**Chlorocebus sabaeus CDK9 (Cyclin dependent kinase 9)**

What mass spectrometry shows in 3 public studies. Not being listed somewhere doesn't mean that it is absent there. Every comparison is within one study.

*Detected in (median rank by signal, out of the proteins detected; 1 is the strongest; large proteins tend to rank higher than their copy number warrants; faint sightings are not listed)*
- COS-7 cells	no. 1900 of 7900 (1 study)
- Vero E6 cells	no. 2700 of 5100 (2 studies, 1500 to 3800)
- Vero E6 cells (Chlorocebus sabaeus with Severe acute respiratory syndrome coronavirus 2)	no. 2800 of 5200 (2 studies, 1600 to 3900)